## Stox2 (Storkhead-box protein 2), Mus musculus

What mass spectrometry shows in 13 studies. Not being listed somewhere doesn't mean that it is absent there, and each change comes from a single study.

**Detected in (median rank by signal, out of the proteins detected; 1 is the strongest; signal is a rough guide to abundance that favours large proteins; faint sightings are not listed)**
• primary neurons [rank 3000 of 9200 (1 study)]
• cortical neurons [rank 3600 of 8600 (1 study)]
• hippocampus [rank 3700 of 6300 (2 studies, 2500 to 4800)]
• striatum [rank 4500 of 8800 (1 study)]
• brain [rank 5400 of 9400 (3 studies, 4300 to 5900)]

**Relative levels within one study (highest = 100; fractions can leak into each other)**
• cerebellum 100, hippocampus 21, cerebral cortex 21

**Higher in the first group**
• extracellular vesicles from mouse macrophage cultures; Ba-EVs (periodontitis model) vs control EVs: 1.7x (n=3)

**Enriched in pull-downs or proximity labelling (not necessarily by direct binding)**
• streptavidin pull-downs of biotinylated proteins from mouse cortical neurons; PSD95 turboID vs cytosolic turboID: 3x (n=2)
• biotinylated proteins captured from hippocampal CA1 pyramidal neurons of mice; PSD95 intrabody-TurboID vs control TurboID, wild-type mice, 1 month: 6x (n=4)
• biotinylated proteins captured from hippocampal CA1 pyramidal neurons of mice; PSD95 intrabody-TurboID vs control TurboID, AppNL-G-F mice, 1 month: 5.5x (n=4)
• biotinylated proteins captured from hippocampal CA1 pyramidal neurons of mice; PSD95 intrabody-TurboID vs control TurboID, wild-type mice, 6 months: 6.2x (n=4)
• biotinylated proteins captured from hippocampal CA1 pyramidal neurons of mice; PSD95 intrabody-TurboID vs control TurboID, AppNL-G-F mice, 6 months: 6.6x (n=4); this study has 4 more such comparisons
• streptavidin pull-downs from somatosensory cortex of Tlx3-Cre mice (layer 5 IT neurons); PSD-targeted TurboID vs no TurboID: quantified only in Tlx3 PSD (n=2)
• streptavidin pull-downs from somatosensory cortex of Tlx3-Cre mice (layer 5 IT neurons); PSD-targeted TurboID vs cytoplasmic TurboID: 4.2x (n=3)
• streptavidin pull-downs from somatosensory cortex of Sim1-Cre mice (layer 5 PT neurons); PSD-targeted TurboID vs cytoplasmic TurboID: 4.1x (n=3)

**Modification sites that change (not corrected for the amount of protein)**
• S493 phosphorylation (Q499E5): hippocampus of 4-week-old mice; TrkC D240A;D242A knock-in vs wild type: 1.4x lower (n=4)
• S657 phosphorylation (Q499E5): hippocampus of adult male C57BL/6N mice; pilocarpine-induced status epilepticus vs mock treatment, both 24 h after, diazepam given to both: 1.4x lower (n=4)